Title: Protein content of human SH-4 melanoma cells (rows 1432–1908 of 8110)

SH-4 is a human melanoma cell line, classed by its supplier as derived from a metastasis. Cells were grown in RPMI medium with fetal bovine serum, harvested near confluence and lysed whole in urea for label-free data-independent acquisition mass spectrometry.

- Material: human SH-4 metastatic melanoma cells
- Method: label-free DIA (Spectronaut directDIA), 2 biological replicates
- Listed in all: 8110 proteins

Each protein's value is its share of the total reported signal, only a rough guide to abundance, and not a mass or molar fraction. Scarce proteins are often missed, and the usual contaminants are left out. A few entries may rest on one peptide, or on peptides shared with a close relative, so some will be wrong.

VAPA (Vesicle-associated membrane protein-associated protein A): 0.013%; BAG6 (Large proline-rich protein BAG6): 0.013%; UQCR10 (Cytochrome b-c1 complex subunit 9): 0.013%; RAB3GAP1 (Rab3 GTPase-activating protein catalytic subunit): 0.013%; ARHGEF1 (Rho guanine nucleotide exchange factor 1): 0.013%; OGDH (2-oxoglutarate dehydrogenase complex component E1): 0.013%; SCRIB (Protein scribble homolog): 0.013%; NDUFB10 (NADH dehydrogenase [ubiquinone] 1 beta subcomplex subunit 10): 0.013%; TSNAX (Translin-associated protein X): 0.013%; METTL9 (Protein-L-histidine N-pros-methyltransferase): 0.013%; PRUNE1 (Exopolyphosphatase PRUNE1): 0.013%; ERAP1 (Endoplasmic reticulum aminopeptidase 1): 0.013%; TM9SF3 (Transmembrane 9 superfamily member 3): 0.013%; LPXN (Leupaxin): 0.013%; TRPV2 (Transient receptor potential cation channel subfamily V member 2): 0.013%; DDX43 (Probable ATP-dependent RNA helicase DDX43): 0.013%; BCL2L13 (Bcl-2-like protein 13): 0.013%; VPS29 (Vacuolar protein sorting-associated protein 29): 0.013%; HSD17B12 (Very-long-chain 3-oxoacyl-CoA reductase): 0.013%; CLTB (Clathrin light chain B): 0.013%; MRPS2 (Small ribosomal subunit protein uS2m): 0.013%; MSI2 (RNA-binding protein Musashi homolog 2): 0.013%; DNPEP (Aspartyl aminopeptidase): 0.013%.
UBE4B (Ubiquitin conjugation factor E4 B): 0.013%; TFAM (Transcription factor A, mitochondrial): 0.013%; DDX27 (Probable ATP-dependent RNA helicase DDX27): 0.013%; VAMP3 (Vesicle-associated membrane protein 3): 0.013%; SQSTM1 (Sequestosome-1): 0.013%; PFDN1 (Prefoldin subunit 1): 0.013%; LRRK1 (Leucine-rich repeat serine/threonine-protein kinase 1): 0.013%; ENAH (Protein enabled homolog): 0.013%; BCCIP (BRCA2 and CDKN1A-interacting protein): 0.013%; CSK (Tyrosine-protein kinase CSK): 0.013%; MRPL21 (Large ribosomal subunit protein bL21m): 0.013%; BID (BH3-interacting domain death agonist): 0.013%; THEM6 (Protein THEM6): 0.013%; DDX42 (ATP-dependent RNA helicase DDX42): 0.013%; YES1 (Tyrosine-protein kinase Yes): 0.013%; MRPL37 (Large ribosomal subunit protein mL37): 0.013%; KPNA3 (Importin subunit alpha-4): 0.013%; NAE1 (NEDD8-activating enzyme E1 regulatory subunit): 0.013%; NUDCD2 (NudC domain-containing protein 2): 0.013%; CBFB (Core-binding factor subunit beta): 0.013%; H1-0 (Histone H1.0): 0.012%; POLR2E (DNA-directed RNA polymerases I, II, and III subunit RPABC1): 0.012%; LRRC37B (Leucine-rich repeat-containing protein 37B): 0.012%.
NPTN (Neuroplastin): 0.012%; MRPS6 (Small ribosomal subunit protein bS6m): 0.012%; PPP1CC (Serine/threonine-protein phosphatase PP1-gamma catalytic subunit): 0.012%; SCAMP3 (Secretory carrier-associated membrane protein 3): 0.012%; CSTF2 (Cleavage stimulation factor subunit 2): 0.012%; ATP6V0A1 (V-type proton ATPase 116 kDa subunit a 1): 0.012%; CKAP5 (Cytoskeleton-associated protein 5): 0.012%; ALG11 (GDP-Man:Man(3)GlcNAc(2)-PP-Dol alpha-1,2-mannosyltransferase): 0.012%; RENBP (N-acylglucosamine 2-epimerase): 0.012%; TUBG1 (Tubulin gamma-1 chain): 0.012%; LTA4H (Leukotriene A-4 hydrolase): 0.012%; GNAI3 (Guanine nucleotide-binding protein G(i) subunit alpha-3): 0.012%; ASB9 (Ankyrin repeat and SOCS box protein 9): 0.012%; FRMPD3 (FERM and PDZ domain-containing protein 3): 0.012%; NDUFB5 (NADH dehydrogenase [ubiquinone] 1 beta subcomplex subunit 5, mitochondrial): 0.012%; NHLRC2 (NHL repeat-containing protein 2): 0.012%; AHCYL2 (Adenosylhomocysteinase 3): 0.012%; EMC1 (ER membrane protein complex subunit 1): 0.012%; ACADVL (Very long-chain specific acyl-CoA dehydrogenase, mitochondrial): 0.012%; YBX3 (Y-box-binding protein 3): 0.012%; HMGCS1 (Hydroxymethylglutaryl-CoA synthase, cytoplasmic): 0.012%; HMGB2 (High mobility group protein B2): 0.012%; EIF4G2 (Eukaryotic translation initiation factor 4 gamma 2): 0.012%.
RFC4 (Replication factor C subunit 4): 0.012%; AP2S1 (AP-2 complex subunit sigma): 0.012%; MT-ATP6 (ATP synthase F(0) complex subunit a): 0.012%; PHF5A (PHD finger-like domain-containing protein 5A): 0.012%; MSH6 (DNA mismatch repair protein Msh6): 0.012%; IL1RAP (Interleukin-1 receptor accessory protein): 0.012%; EHD4 (EH domain-containing protein 4): 0.012%; DNAJC13 (DnaJ homolog subfamily C member 13): 0.012%; CCDC124 (Coiled-coil domain-containing protein 124): 0.012%; EDF1 (Endothelial differentiation-related factor 1): 0.012%; FRMD4A (FERM domain-containing protein 4A): 0.012%; MAVS (Mitochondrial antiviral-signaling protein): 0.012%; HIGD1A (HIG1 domain family member 1A, mitochondrial): 0.012%; CHERP (Calcium homeostasis endoplasmic reticulum protein): 0.012%; CDK6 (Cyclin-dependent kinase 6): 0.012%; MT-ND3 (NADH-ubiquinone oxidoreductase chain 3): 0.012%; PRRC2C (Protein PRRC2C): 0.012%; P4HA1 (Prolyl 4-hydroxylase subunit alpha-1): 0.012%; FASTKD2 (FAST kinase domain-containing protein 2, mitochondrial): 0.012%; UAP1L1 (UDP-N-acetylhexosamine pyrophosphorylase-like protein 1): 0.012%; FBXL17 (F-box/LRR-repeat protein 17): 0.012%; TMED5 (Transmembrane emp24 domain-containing protein 5): 0.012%; DERL1 (Derlin-1): 0.012%.
TIMMDC1 (Complex I assembly factor TIMMDC1, mitochondrial): 0.012%; GSPT1 (Eukaryotic peptide chain release factor GTP-binding subunit ERF3A): 0.012%; GPX4 (Phospholipid hydroperoxide glutathione peroxidase GPX4): 0.012%; IVD (Isovaleryl-CoA dehydrogenase, mitochondrial): 0.012%; LDAH (Lipid droplet-associated hydrolase): 0.012%; TOP1 (DNA topoisomerase 1): 0.012%; DPP7 (Dipeptidyl peptidase 2): 0.012%; PTCD3 (Small ribosomal subunit protein mS39): 0.012%; PPWD1 (Peptidylprolyl isomerase domain and WD repeat-containing protein 1): 0.012%; UROD (Uroporphyrinogen decarboxylase): 0.012%; DCUN1D1 (DCN1-like protein 1): 0.012%; AK4 (Adenylate kinase 4, mitochondrial): 0.012%; ACACA (Acetyl-CoA carboxylase 1): 0.012%; XPO5 (Exportin-5): 0.012%; TBCD (Tubulin-specific chaperone D): 0.012%; GAPVD1 (GTPase-activating protein and VPS9 domain-containing protein 1): 0.012%; EMD (Emerin): 0.012%; NUCB2 (Nucleobindin-2): 0.012%; RAD21 (Double-strand-break repair protein rad21 homolog): 0.012%; PPP5C (Serine/threonine-protein phosphatase 5): 0.012%; NUP205 (Nuclear pore complex protein Nup205): 0.012%; PTGFRN (Prostaglandin F2 receptor negative regulator): 0.012%; SNRPC (U1 small nuclear ribonucleoprotein C): 0.012%.
FAR1 (Fatty acyl-CoA reductase 1): 0.012%; UNC45A (Protein unc-45 homolog A): 0.012%; KIF21B (Kinesin-like protein KIF21B): 0.012%; FDX1 (Adrenodoxin, mitochondrial): 0.012%; PRPF8 (Pre-mRNA-processing-splicing factor 8): 0.012%; DFFA (DNA fragmentation factor subunit alpha): 0.012%; RAP2A (Ras-related protein Rap-2a): 0.012%; PRPF4 (U4/U6 small nuclear ribonucleoprotein Prp4): 0.012%; PFKFB2 (6-phosphofructo-2-kinase/fructose-2,6-bisphosphatase 2): 0.012%; RAB38 (Ras-related protein Rab-38): 0.012%; MCTS1 (Malignant T-cell-amplified sequence 1): 0.012%; COA6 (Cytochrome c oxidase assembly factor 6 homolog): 0.012%; RNF213 (E3 ubiquitin-protein ligase RNF213): 0.012%; PELP1 (Proline-, glutamic acid- and leucine-rich protein 1): 0.012%; NUDT3 (Diphosphoinositol polyphosphate phosphohydrolase 1): 0.012%; RABL6 (Rab-like protein 6): 0.012%; ESYT2 (Extended synaptotagmin-2): 0.012%; UCHL3 (Ubiquitin carboxyl-terminal hydrolase isozyme L3): 0.012%; DLG1 (Disks large homolog 1): 0.012%; STK10 (Serine/threonine-protein kinase 10): 0.012%; RPA2 (Replication protein A 32 kDa subunit): 0.012%; LRRFIP1 (Leucine-rich repeat flightless-interacting protein 1): 0.012%; PPM1F (Protein phosphatase 1F): 0.012%.
HIBADH (3-hydroxyisobutyrate dehydrogenase, mitochondrial): 0.012%; FLOT2 (Flotillin-2): 0.012%; SMC1A (Structural maintenance of chromosomes protein 1A): 0.012%; PDP1 ([Pyruvate dehydrogenase [acetyl-transferring]]-phosphatase 1, mitochondrial): 0.011%; NAA50 (N-alpha-acetyltransferase 50): 0.011%; EBNA1BP2 (Probable rRNA-processing protein EBP2): 0.011%; USP9X (Ubiquitin carboxyl-terminal hydrolase 9X): 0.011%; GLA (Alpha-galactosidase A): 0.011%; SNAP29 (Synaptosomal-associated protein 29): 0.011%; PLCH1 (1-phosphatidylinositol 4,5-bisphosphate phosphodiesterase eta-1): 0.011%; HSPA14 (Heat shock 70 kDa protein 14): 0.011%; NDUFB6 (NADH dehydrogenase [ubiquinone] 1 beta subcomplex subunit 6): 0.011%; BOP1 (Ribosome biogenesis protein BOP1): 0.011%; POLR2H (DNA-directed RNA polymerases I, II, and III subunit RPABC3): 0.011%; TCERG1 (Transcription elongation regulator 1): 0.011%; PAIP1 (Polyadenylate-binding protein-interacting protein 1): 0.011%; NUCB1 (Nucleobindin-1): 0.011%; ACOT13 (Acyl-coenzyme A thioesterase 13): 0.011%; PNN (Pinin): 0.011%; LAMTOR2 (Ragulator complex protein LAMTOR2): 0.011%; TM9SF2 (Transmembrane 9 superfamily member 2): 0.011%; LPP (Lipoma-preferred partner): 0.011%; TM9SF4 (Transmembrane 9 superfamily member 4): 0.011%.
MTREX (Exosome RNA helicase MTR4): 0.011%; MVP (Major vault protein): 0.011%; AP1B1 (AP-1 complex subunit beta-1): 0.011%; UBXN1 (UBX domain-containing protein 1): 0.011%; TRAPPC3 (Trafficking protein particle complex subunit 3): 0.011%; FDFT1 (Squalene synthase): 0.011%; SUGT1 (Protein SGT1 homolog): 0.011%; MOGS (Mannosyl-oligosaccharide glucosidase): 0.011%; EPB41L2 (Band 4.1-like protein 2): 0.011%; C11orf98 (Uncharacterized protein C11orf98): 0.011%; CUL4A (Cullin-4A): 0.011%; UBR4 (E3 ubiquitin-protein ligase UBR4): 0.011%; UTRN (Utrophin): 0.011%; UBFD1 (Ubiquitin domain-containing protein UBFD1): 0.011%; PAPOLA (Poly(A) polymerase alpha): 0.011%; NIPSNAP1 (Protein NipSnap homolog 1): 0.011%; ADGRF3 (Adhesion G-protein coupled receptor F3): 0.011%; DNAJA1 (DnaJ homolog subfamily A member 1): 0.011%; TARS2 (Threonine--tRNA ligase, mitochondrial): 0.011%; ZYX (Zyxin): 0.011%; ACBD3 (Golgi resident protein GCP60): 0.011%; DNAJC11 (DnaJ homolog subfamily C member 11): 0.011%; DDX1 (ATP-dependent RNA helicase DDX1): 0.011%.
AKR7A2 (Aflatoxin B1 aldehyde reductase member 2): 0.011%; BYSL (Bystin): 0.011%; MRRF (Ribosome-recycling factor, mitochondrial): 0.011%; JMJD6 (Bifunctional arginine demethylase and lysyl-hydroxylase JMJD6): 0.011%; MDN1 (Midasin): 0.011%; EZR (Ezrin): 0.011%; MRPL18 (Large ribosomal subunit protein uL18m): 0.011%; HEBP1 (Heme-binding protein 1): 0.011%; TIMM9 (Mitochondrial import inner membrane translocase subunit Tim9): 0.011%; GAR1 (H/ACA ribonucleoprotein complex subunit 1): 0.011%; LYPLAL1 (Lysophospholipase-like protein 1): 0.011%; GBA1 (Lysosomal acid glucosylceramidase): 0.011%; CCDC50 (Coiled-coil domain-containing protein 50): 0.011%; CTNNBL1 (Beta-catenin-like protein 1): 0.011%; NENF (Neudesin): 0.011%; SARS1 (Serine--tRNA ligase, cytoplasmic): 0.011%; SRSF5 (Serine/arginine-rich splicing factor 5): 0.011%; TIPRL (TIP41-like protein): 0.011%; SKIC8 (Superkiller complex protein 8): 0.011%; TRIP6 (Thyroid receptor-interacting protein 6): 0.011%; ABCB1 (ATP-dependent translocase ABCB1): 0.011%; EIF2B1 (Translation initiation factor eIF2B subunit alpha): 0.011%; EIF4E2 (Eukaryotic translation initiation factor 4E type 2): 0.011%.
LAMTOR5 (Ragulator complex protein LAMTOR5): 0.011%; SH3KBP1 (SH3 domain-containing kinase-binding protein 1): 0.011%; FAH (Fumarylacetoacetase): 0.011%; DNAJC7 (DnaJ homolog subfamily C member 7): 0.011%; ABCB7 (Iron-sulfur clusters transporter ABCB7, mitochondrial): 0.011%; MRPS26 (Small ribosomal subunit protein mS26): 0.011%; MRPL45 (Large ribosomal subunit protein mL45): 0.011%; EFHD1 (EF-hand domain-containing protein D1): 0.011%; COPS5 (COP9 signalosome complex subunit 5): 0.011%; LSS (Lanosterol synthase): 0.011%; MRPL15 (Large ribosomal subunit protein uL15m): 0.011%; SPCS2 (Signal peptidase complex subunit 2): 0.011%; ELAPOR1 (Endosome/lysosome-associated apoptosis and autophagy regulator 1): 0.011%; EML2 (Echinoderm microtubule-associated protein-like 2): 0.011%; CIRBP (Cold-inducible RNA-binding protein): 0.011%; TPP2 (Tripeptidyl-peptidase 2): 0.011%; MIEN1 (Migration and invasion enhancer 1): 0.011%; FNTA (Protein farnesyltransferase/geranylgeranyltransferase type-1 subunit alpha): 0.011%; SLC35A4 (SLC35A4 upstream open reading frame protein): 0.011%; MYO1B (Unconventional myosin-Ib): 0.011%; PIN1 (Peptidyl-prolyl cis-trans isomerase NIMA-interacting 1): 0.011%; LSM4 (U6 snRNA-associated Sm-like protein LSm4): 0.011%; FLNA (Filamin-A): 0.011%.
OSBP (Oxysterol-binding protein 1): 0.011%; PDHX (Pyruvate dehydrogenase protein X component, mitochondrial): 0.011%; RTRAF (RNA transcription, translation and transport factor protein): 0.011%; RPL36AL (Ribosomal protein eL42-like): 0.011%; KCTD15 (BTB/POZ domain-containing protein KCTD15): 0.011%; COX8A (Cytochrome c oxidase subunit 8A, mitochondrial): 0.011%; SH3GL1 (Endophilin-A2): 0.011%; NDUFA12 (NADH dehydrogenase [ubiquinone] 1 alpha subcomplex subunit 12): 0.011%; SART3 (Spliceosome associated factor 3, U4/U6 recycling protein): 0.011%; NDUFB2 (NADH dehydrogenase [ubiquinone] 1 beta subcomplex subunit 2, mitochondrial): 0.011%; PTK2 (Focal adhesion kinase 1): 0.011%; PREP (Prolyl endopeptidase): 0.011%; LGMN (Legumain): 0.011%; LSM7 (U6 snRNA-associated Sm-like protein LSm7): 0.011%; RBM17 (Splicing factor 45): 0.011%; COPS6 (COP9 signalosome complex subunit 6): 0.011%; EIF3J (Eukaryotic translation initiation factor 3 subunit J): 0.011%; PPP1R14B (Protein phosphatase 1 regulatory subunit 14B): 0.011%; RER1 (Protein RER1): 0.011%; FAM98A (Protein FAM98A): 0.011%; ATP6AP1 (V-type proton ATPase subunit S1): 0.011%; PLCB4 (1-phosphatidylinositol 4,5-bisphosphate phosphodiesterase beta-4): 0.01%; TMEM167A (Protein kish-A): 0.01%.
GOLM1 (Golgi membrane protein 1): 0.01%; PLBD2 (Putative phospholipase B-like 2): 0.01%; PPP2CA (Serine/threonine-protein phosphatase 2A catalytic subunit alpha isoform): 0.01%; SRP54 (Signal recognition particle subunit SRP54): 0.01%; MRPS23 (Small ribosomal subunit protein mS23): 0.01%; THOP1 (Thimet oligopeptidase): 0.01%; HAGH (Hydroxyacylglutathione hydrolase, mitochondrial): 0.01%; NUP155 (Nuclear pore complex protein Nup155): 0.01%; OR11A1 (Olfactory receptor 11A1): 0.01%; TIMM17B (Mitochondrial import inner membrane translocase subunit Tim17-B): 0.01%; NHP2 (H/ACA ribonucleoprotein complex subunit 2): 0.01%; CRTAP (Cartilage-associated protein): 0.01%; NUP98 (Nuclear pore complex protein Nup98-Nup96): 0.01%; SMARCA5 (SWI/SNF-related matrix-associated actin-dependent regulator of chromatin subfamily A member 5): 0.01%; GATD3 (Glutamine amidotransferase-like class 1 domain-containing protein 3, mitochondrial): 0.01%; SRPRB (Signal recognition particle receptor subunit beta): 0.01%; SMC2 (Structural maintenance of chromosomes protein 2): 0.01%; PPM1B (Protein phosphatase 1B): 0.01%; PRP4K (Serine/threonine-protein kinase PRP4 homolog): 0.01%; ATXN10 (Ataxin-10): 0.01%; UTP4 (U3 small nucleolar RNA-associated protein 4 homolog): 0.01%; FKBP5 (Peptidyl-prolyl cis-trans isomerase FKBP5): 0.01%; CDS2 (Phosphatidate cytidylyltransferase 2): 0.01%.
SLC67A1 (Solute carrier family 67 member A1): 0.01%; LACTB2 (Endoribonuclease LACTB2): 0.01%; RAB3GAP2 (Rab3 GTPase-activating protein non-catalytic subunit): 0.01%; PC (Pyruvate carboxylase, mitochondrial): 0.01%; MAOB (Amine oxidase [flavin-containing] B): 0.01%; MRPL41 (Large ribosomal subunit protein mL41): 0.01%; MRPL2 (Large ribosomal subunit protein uL2m): 0.01%; ABCD3 (ATP-binding cassette sub-family D member 3): 0.01%; MVD (Diphosphomevalonate decarboxylase): 0.01%; RCC1L (RCC1-like G exchanging factor-like protein): 0.01%; BPNT2 (Golgi-resident adenosine 3',5'-bisphosphate 3'-phosphatase): 0.01%; NRAS (GTPase NRas): 0.01%; TNPO2 (Transportin-2): 0.01%; PCNP (PEST proteolytic signal-containing nuclear protein): 0.01%; MRPL34 (Large ribosomal subunit protein bL34m): 0.01%; DDX19A (ATP-dependent RNA helicase DDX19A): 0.01%; PPP6R3 (Serine/threonine-protein phosphatase 6 regulatory subunit 3): 0.01%; AAK1 (AP2-associated protein kinase 1): 0.01%; NCK2 (Cytoplasmic protein NCK2): 0.01%; SLC25A22 (Mitochondrial glutamate carrier 1): 0.01%; PCBP3 (Poly(rC)-binding protein 3): 0.01%; AURKAIP1 (Small ribosomal subunit protein mS38): 0.01%; CTSC (Dipeptidyl peptidase 1): 0.01%.
GHITM (Growth hormone-inducible transmembrane protein): 0.01%; DNAJC8 (DnaJ homolog subfamily C member 8): 0.01%; FAF1 (FAS-associated factor 1): 0.01%; UGDH (UDP-glucose 6-dehydrogenase): 0.01%; UBE2E2 (Ubiquitin-conjugating enzyme E2 E2): 0.01%; DUSP3 (Dual specificity protein phosphatase 3): 0.01%; HTT (Huntingtin): 0.01%; DHRS7 (Dehydrogenase/reductase SDR family member 7): 0.01%; GALNT2 (Polypeptide N-acetylgalactosaminyltransferase 2): 0.01%; MRPS9 (Small ribosomal subunit protein uS9m): 0.01%; CD70 (CD70 antigen): 0.01%; DNAJC3 (DnaJ homolog subfamily C member 3): 0.01%; VKORC1L1 (Vitamin K epoxide reductase complex subunit 1-like protein 1): 0.01%; NECAB2 (N-terminal EF-hand calcium-binding protein 2): 0.01%; CLPP (ATP-dependent Clp protease proteolytic subunit, mitochondrial): 0.01%; VPS4A (Vacuolar protein sorting-associated protein 4A): 0.01%; RBM10 (RNA-binding protein 10): 0.01%; GLRX (Glutaredoxin-1): 0.01%; PRPF6 (Pre-mRNA-processing factor 6): 0.01%; ATP5MJ (ATP synthase F(0) complex subunit j, mitochondrial): 0.01%; CLPTM1 (Putative lipid scramblase CLPTM1): 0.0099%; LARP4 (La-related protein 4): 0.0099%; SCP2 (Sterol carrier protein 2): 0.0099%.
STRBP (Spermatid perinuclear RNA-binding protein): 0.0099%; NUMA1 (Nuclear mitotic apparatus protein 1): 0.0099%; FDXR (NADPH:adrenodoxin oxidoreductase, mitochondrial): 0.0099%; EIF2AK2 (Interferon-induced, double-stranded RNA-activated protein kinase): 0.0099%; GNL3 (Guanine nucleotide-binding protein-like 3): 0.0099%; MAP2K6 (Dual specificity mitogen-activated protein kinase kinase 6): 0.0099%; CD47 (Leukocyte surface antigen CD47): 0.0099%; WDR12 (Ribosome biogenesis protein WDR12): 0.0099%; ABCF1 (ATP-binding cassette sub-family F member 1): 0.0099%; COPS3 (COP9 signalosome complex subunit 3): 0.0099%; SYNGR2 (Synaptogyrin-2): 0.0099%; KTN1 (Kinectin): 0.0098%; NRBP1 (Nuclear receptor-binding protein): 0.0098%; MPDU1 (Mannose-P-dolichol utilization defect 1 protein): 0.0098%; HSD17B11 (Estradiol 17-beta-dehydrogenase 11): 0.0098%; NCS1 (Neuronal calcium sensor 1): 0.0098%; SYNE2 (Nesprin-2): 0.0098%; SEC11A (Signal peptidase complex catalytic subunit SEC11A): 0.0098%; DOCK7 (Dedicator of cytokinesis protein 7): 0.0098%; POLR1B (DNA-directed RNA polymerase I subunit RPA2): 0.0098%; ANKRD17 (Ankyrin repeat domain-containing protein 17): 0.0098%; AKAP12 (A-kinase anchor protein 12): 0.0098%; SRRM1 (Serine/arginine repetitive matrix protein 1): 0.0098%.
SNRPD1 (Small nuclear ribonucleoprotein Sm D1): 0.0098%; RRM1 (Ribonucleoside-diphosphate reductase large subunit): 0.0098%; PPIH (Peptidyl-prolyl cis-trans isomerase H): 0.0098%; CRYZ (Quinone oxidoreductase): 0.0098%; PRPF40A (Pre-mRNA-processing factor 40 homolog A): 0.0097%; MRPL22 (Large ribosomal subunit protein uL22m): 0.0097%; MMAB (Corrinoid adenosyltransferase MMAB): 0.0097%; RAMAC (RNA guanine-N7 methyltransferase activating subunit): 0.0097%; SF3B4 (Splicing factor 3B subunit 4): 0.0097%; MRPS18A (Large ribosomal subunit protein mL66): 0.0097%; CMC2 (COX assembly mitochondrial protein 2 homolog): 0.0097%; ZRANB2 (Zinc finger Ran-binding domain-containing protein 2): 0.0097%; SEPHS1 (Selenide, water dikinase 1): 0.0097%; MRPL3 (Large ribosomal subunit protein uL3m): 0.0097%; DCTN3 (Dynactin subunit 3): 0.0097%; HPCAL1 (Hippocalcin-like protein 1): 0.0096%; IGBP1 (Immunoglobulin-binding protein 1): 0.0096%; TXNRD2 (Thioredoxin reductase 2, mitochondrial): 0.0096%; BRIP1 (Fanconi anemia group J protein): 0.0096%; ILKAP (Integrin-linked kinase-associated serine/threonine phosphatase 2C): 0.0096%; IDH3G (Isocitrate dehydrogenase [NAD] subunit gamma, mitochondrial): 0.0096%; MRPL43 (Large ribosomal subunit protein mL43): 0.0096%; TWF2 (Twinfilin-2): 0.0096%.
RAB18 (Ras-related protein Rab-18): 0.0096%; CYGB (Cytoglobin): 0.0096%; DCTN1 (Dynactin subunit 1): 0.0096%; NCBP1 (Nuclear cap-binding protein subunit 1): 0.0096%; UFC1 (Ubiquitin-fold modifier-conjugating enzyme 1): 0.0096%; ADD1 (Alpha-adducin): 0.0096%; MRPL4 (Large ribosomal subunit protein uL4m): 0.0096%; WDR18 (WD repeat-containing protein 18): 0.0095%; NUDCD1 (NudC domain-containing protein 1): 0.0095%; AKAP17A (A-kinase anchor protein 17A): 0.0095%; SPAG9 (C-Jun-amino-terminal kinase-interacting protein 4): 0.0095%; NPM3 (Nucleoplasmin-3): 0.0095%; SAP18 (Histone deacetylase complex subunit SAP18): 0.0095%; TKFC (Triokinase/FMN cyclase): 0.0095%; SMAD3 (Mothers against decapentaplegic homolog 3): 0.0095%; NTMT1 (N-terminal Xaa-Pro-Lys N-methyltransferase 1): 0.0095%; TBL2 (Transducin beta-like protein 2): 0.0095%; COX7C (Cytochrome c oxidase subunit 7C, mitochondrial): 0.0095%; MRPL14 (Large ribosomal subunit protein uL14m): 0.0095%; WHAMM (WASP homolog-associated protein with actin, membranes and microtubules): 0.0095%; NPAS2 (Neuronal PAS domain-containing protein 2): 0.0095%; CHAF1A (Chromatin assembly factor 1 subunit A): 0.0095%; RNF123 (E3 ubiquitin-protein ligase RNF123): 0.0095%.
FKBP11 (Peptidyl-prolyl cis-trans isomerase FKBP11): 0.0095%; GOLGA4 (Golgin subfamily A member 4): 0.0094%; AP3M2 (AP-3 complex subunit mu-2): 0.0094%; IGF2R (Cation-independent mannose-6-phosphate receptor): 0.0094%; PPIL3 (Peptidyl-prolyl cis-trans isomerase-like 3): 0.0094%; SPART (Spartin): 0.0094%; DYNLL1 (Dynein light chain 1, cytoplasmic): 0.0094%; LYPLA2 (Acyl-protein thioesterase 2): 0.0094%; TXLNA (Alpha-taxilin): 0.0094%; NUBP2 (Cytosolic Fe-S cluster assembly factor NUBP2): 0.0094%; ATP5IF1 (ATPase inhibitor, mitochondrial): 0.0094%; OSGEP (tRNA N6-adenosine threonylcarbamoyltransferase): 0.0094%; NEDD4L (E3 ubiquitin-protein ligase NEDD4-like): 0.0094%; MPRIP (Myosin phosphatase Rho-interacting protein): 0.0094%; ADAM10 (Disintegrin and metalloproteinase domain-containing protein 10): 0.0094%; ARMCX1 (Armadillo repeat-containing X-linked protein 1): 0.0094%; NUDT2 (Bis(5'-nucleosyl)-tetraphosphatase [asymmetrical]): 0.0094%; B2M (Beta-2-microglobulin): 0.0094%; NOC2L (Nucleolar complex protein 2 homolog): 0.0094%; RDH11 (Retinol dehydrogenase 11): 0.0094%; MAP2K1 (Dual specificity mitogen-activated protein kinase kinase 1): 0.0093%; CNPY3 (Protein canopy homolog 3): 0.0093%; GGCT (Gamma-glutamylcyclotransferase): 0.0093%.
RRP12 (RRP12-like protein): 0.0093%; RBMS1 (RNA-binding motif, single-stranded-interacting protein 1): 0.0093%; GM2A (Ganglioside GM2 activator): 0.0093%; NUP133 (Nuclear pore complex protein Nup133): 0.0093%; TMEM165 (Putative divalent cation/proton antiporter TMEM165): 0.0093%; ZNF385A (Zinc finger protein 385A): 0.0093%; UFM1 (Ubiquitin-fold modifier 1): 0.0093%; PSIP1 (PC4 and SFRS1-interacting protein): 0.0093%; GIGYF2 (GRB10-interacting GYF protein 2): 0.0093%; TOMM5 (Mitochondrial import receptor subunit TOM5 homolog): 0.0093%; NOP2 (28S rRNA (cytosine(4447)-C(5))-methyltransferase): 0.0093%; UQCRQ (Cytochrome b-c1 complex subunit 8): 0.0093%; IDH3B (Isocitrate dehydrogenase [NAD] subunit beta, mitochondrial): 0.0093%; PHC2 (Polyhomeotic-like protein 2): 0.0093%; XPC (DNA repair protein complementing XP-C cells): 0.0093%; MOB4 (MOB-like protein phocein): 0.0092%; POLDIP2 (Polymerase delta-interacting protein 2): 0.0092%; SCD (Stearoyl-CoA desaturase): 0.0092%; CARM1 (Histone-arginine methyltransferase CARM1): 0.0092%; SERPINB1 (Leukocyte elastase inhibitor): 0.0092%; EXOSC8 (Exosome complex component RRP43): 0.0092%; ATP6V1E2 (V-type proton ATPase subunit E 2): 0.0092%; SHC1 (SHC-transforming protein 1): 0.0092%.
POLR2F (DNA-directed RNA polymerases I, II, and III subunit RPABC2): 0.0092%; SAFB2 (Scaffold attachment factor B2): 0.0092%; DHX30 (ATP-dependent RNA helicase DHX30): 0.0092%; PTGR3 (Prostaglandin reductase 3): 0.0092%; ASPH (Aspartyl/asparaginyl beta-hydroxylase): 0.0092%; SMAP (Small acidic protein): 0.0092%; MT-ATP8 (ATP synthase F(0) complex subunit 8): 0.0092%; ITGB5 (Integrin beta-5): 0.0092%; HMGN1 (Non-histone chromosomal protein HMG-14): 0.0092%; LAS1L (Ribosomal biogenesis protein LAS1L): 0.0092%; FUCA2 (Plasma alpha-L-fucosidase): 0.0092%; UBE2T (Ubiquitin-conjugating enzyme E2 T): 0.0092%; ADSL (Adenylosuccinate lyase): 0.0091%; NME2P1 (Putative nucleoside diphosphate kinase): 0.0091%; MLPH (Melanophilin): 0.0091%; MRPL58 (Large ribosomal subunit protein mL62): 0.0091%; SLC12A9 (Solute carrier family 12 member 9): 0.0091%; CCDC38 (Coiled-coil domain-containing protein 38): 0.0091%; DNAJC19 (Mitochondrial import inner membrane translocase subunit TIM14): 0.0091%; CEBPZ (CCAAT/enhancer-binding protein zeta): 0.0091%; FTSJ3 (pre-rRNA 2'-O-ribose RNA methyltransferase FTSJ3): 0.0091%; SMN1 (Survival motor neuron protein): 0.0091%; CUL3 (Cullin-3): 0.0091%.
ZC3HAV1 (Zinc finger CCCH-type antiviral protein 1): 0.0091%; NCAPH (Condensin complex subunit 2): 0.0091%; EPHX1 (Epoxide hydrolase 1): 0.0091%; PLCG1 (1-phosphatidylinositol 4,5-bisphosphate phosphodiesterase gamma-1): 0.0091%; SEC23A (Protein transport protein Sec23A): 0.0091%; ARHGEF2 (Rho guanine nucleotide exchange factor 2): 0.0091%; TSPAN3 (Tetraspanin-3): 0.0091%; GET4 (Golgi to ER traffic protein 4 homolog): 0.0091%; PTPN1 (Tyrosine-protein phosphatase non-receptor type 1): 0.0091%; RABGGTA (Geranylgeranyl transferase type-2 subunit alpha): 0.0091%; IWS1 (Protein IWS1 homolog): 0.009%; EXOSC2 (Exosome complex component RRP4): 0.009%; CAP2 (Adenylyl cyclase-associated protein 2): 0.009%; CIAO1 (Probable cytosolic iron-sulfur protein assembly protein CIAO1): 0.009%; LBR (Delta(14)-sterol reductase LBR): 0.009%; COX20 (Cytochrome c oxidase assembly protein COX20, mitochondrial): 0.009%; AGPAT1 (1-acyl-sn-glycerol-3-phosphate acyltransferase alpha): 0.009%.